Title: Damage-control phosphatase YMR027W (YMR027W) in Saccharomyces cerevisiae

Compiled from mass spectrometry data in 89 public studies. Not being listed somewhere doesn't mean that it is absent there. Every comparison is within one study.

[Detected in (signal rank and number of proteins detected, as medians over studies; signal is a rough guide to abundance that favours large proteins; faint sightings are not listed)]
  colonies | rank 660 of 2500 (1 study)
  cultured cells | rank 720 of 3000 (84 studies, middle half 570 to 840)
  meiotic cells | rank 780 of 2600 (1 study)

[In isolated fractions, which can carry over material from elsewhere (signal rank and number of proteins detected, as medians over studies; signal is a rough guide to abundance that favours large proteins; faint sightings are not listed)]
  cultured cells, soluble fraction | rank 580 of 2700 (2 studies, 460 to 710)
  cultured cells, cytosol | rank 690 of 2600 (1 study)
  cultured cells, chromatin | rank 1000 of 4600 (1 study)

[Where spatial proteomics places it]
  cytosol | yeast cells

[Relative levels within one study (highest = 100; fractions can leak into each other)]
  fractions of cultured cells: whole 100, crude membranes 14, carbonate-washed membranes 9, ER membranes, Rtn1 immunoisolation 8
  fractions of cultured cells: cytosol 100, 3,000 g pellet 26, 12,000 g pellet 22, 1,000 g pellet 21, down to 78,000 g pellet 5

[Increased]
  tunicamycin (4 h) vs untreated [wild-type Saccharomyces cerevisiae cells grown in SCD medium]: 1.9x (n=4)
  42 °C for 60 min vs 25 °C, Hsf1-depleted Msn2/4-deleted cells [Saccharomyces cerevisiae cells]: 3.8x (n=3)
  37 °C for 60 min vs 25 °C, Hsf1-depleted Msn2/4-deleted cells [Saccharomyces cerevisiae cells]: 4.4x (n=3)
  8 mM DTT (2 h) vs untreated [whole-cell homogenate of Saccharomyces cerevisiae (strain SSY122) cells grown in SCD medium]: 1.6x (n=3)
  2 ug/ml tunicamycin (3 h) vs untreated [whole-cell homogenate of Saccharomyces cerevisiae (strain SSY122) cells grown in SCD medium]: 1.6x (n=3)

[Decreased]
  0.45 mM H2O2 (15 min) vs untreated, monosome fraction [sucrose gradient fractions of formaldehyde-crosslinked cytoplasmic extracts from Saccharomyces cerevisiae BY4741 cells]: 2.3x (n=4)
  10 mM 3-AT (15 min) vs untreated, monosome fraction [sucrose gradient fractions of formaldehyde-crosslinked cytoplasmic extracts from Saccharomyces cerevisiae BY4741 cells]: 2.9x (n=4)
  tif51A-3 eIF5A mutant vs wild-type, both at 25°C [Saccharomyces cerevisiae BY4741 cells grown in YPD]: 1.8x (n=3)

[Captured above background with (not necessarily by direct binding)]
  HA-PUB1 mutant N pull-down vs background control pull-down [anti-HA pull-downs from Saccharomyces cerevisiae cell lysates]: 2.4x (n=5)

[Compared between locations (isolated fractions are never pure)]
  Elo3-isolated ER membranes vs whole cell lysate [Saccharomyces cerevisiae cells expressing Elo3 bait grown in SCD complete medium]: 3.6x lower (n=3)
  Rtn1-isolated ER membranes vs whole cell lysate [Saccharomyces cerevisiae cells expressing Rtn1 bait grown in SCD complete medium]: 4x lower (n=3)